# MXAN_6542 (SPFH/band 7 domain protein), Myxococcus xanthus

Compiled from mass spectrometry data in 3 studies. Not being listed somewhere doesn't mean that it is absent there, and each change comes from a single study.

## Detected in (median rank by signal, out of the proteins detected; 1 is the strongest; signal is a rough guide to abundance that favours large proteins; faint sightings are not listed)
cultured cells — no. 1400 of 4300 (3 studies, 910 to 1900)

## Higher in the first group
mitomycin C (5 h) vs untreated, in exponentially growing suspension cultures of Myxococcus xanthus DK1622 in CTT medium: 1.5-fold (n=4)

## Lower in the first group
ddiA deletion vs wild type, in exponentially growing suspension cultures of Myxococcus xanthus DK1622 in CTT medium: 3.4-fold (n=4)
ddiA deletion vs wild type, both treated with mitomycin C for 5 h, in exponentially growing suspension cultures of Myxococcus xanthus DK1622 in CTT medium: 2.8-fold (n=4)